# trafficking protein, kinesin binding 1 (TRAK1), Sus scrofa

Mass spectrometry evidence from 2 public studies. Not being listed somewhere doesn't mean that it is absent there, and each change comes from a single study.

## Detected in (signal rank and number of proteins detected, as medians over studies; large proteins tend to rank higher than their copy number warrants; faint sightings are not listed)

  right atrium | rank 2900 of 5200 (1 study)
  right ventricle | rank 2900 of 5000 (1 study)
  left atrium | rank 3100 of 5200 (1 study)
  left ventricle | rank 3300 of 5000 (1 study)

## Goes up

  6 months vs 0 months old, large-body Lijiang pigs [longissimus dorsi muscle of large-body Lijiang pigs]: 2.5-fold (n=3)